**ATP synthase F(0) complex subunit a (MT-ATP6), Sus scrofa**

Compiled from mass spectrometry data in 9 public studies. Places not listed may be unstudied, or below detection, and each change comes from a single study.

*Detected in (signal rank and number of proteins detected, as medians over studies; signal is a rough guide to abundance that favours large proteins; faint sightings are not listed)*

- sperm; #240 of 1700 (1 study)
- longissimus dorsi muscle; #760 of 5100 (1 study)
- stomach fundus; #720 of 2400 (1 study)
- heart left ventricle; #630 of 1300 (1 study)
- cecum; #1100 of 3500 (1 study)
- distal colon; #1200 of 3200 (1 study)
- proximal colon; #1500 of 3500 (1 study)
- granulosa cells; #1600 of 3100 (1 study)
- anterior pituitary cells; #2600 of 6400 (1 study)
- kidney; #2000 of 3300 (1 study)
- cerebral cortex; #2400 of 4600 (1 study)
- pancreas; #2800 of 6000 (1 study)

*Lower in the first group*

- 6 months vs 0 months old, large-body Lijiang pigs, in longissimus dorsi muscle of large-body Lijiang pigs: 1.5-fold (n=3)
- 6 months vs 0 months old, small-body Lijiang pigs, in longissimus dorsi muscle of small-body Lijiang pigs: 2-fold (n=3)